## RL23 – 60S ribosomal protein L23, Salmo salar [B5X668]

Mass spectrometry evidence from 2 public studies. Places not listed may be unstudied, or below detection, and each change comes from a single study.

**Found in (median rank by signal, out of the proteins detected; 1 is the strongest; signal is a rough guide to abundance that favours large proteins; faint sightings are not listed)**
* pituitary gland	rank 420 of 9400 (1 study)
* skin mucus	rank 220 of 860 (1 study)
* telencephalon	rank 1100 of 9700 (1 study)
* medulla oblongata	rank 2100 of 9100 (1 study)
* optic tectum	rank 2300 of 9400 (1 study)
* cerebellum	rank 2900 of 9300 (1 study)